== Putative GTP-binding protein (CTHT_0039390) in Chaetomium thermophilum [G0S496] ==

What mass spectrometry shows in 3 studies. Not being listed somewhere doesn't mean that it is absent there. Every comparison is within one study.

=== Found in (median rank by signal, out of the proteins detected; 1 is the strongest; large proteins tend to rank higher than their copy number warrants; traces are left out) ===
* mycelium — no. 1500 of 3700 (1 study)
* cultured cells — no. 1800 of 5000 (1 study)

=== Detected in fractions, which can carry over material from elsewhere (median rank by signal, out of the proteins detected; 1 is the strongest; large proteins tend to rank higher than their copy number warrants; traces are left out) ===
* cultured cells, high-molecular-weight SEC fractions — no. 530 of 3000 (1 study)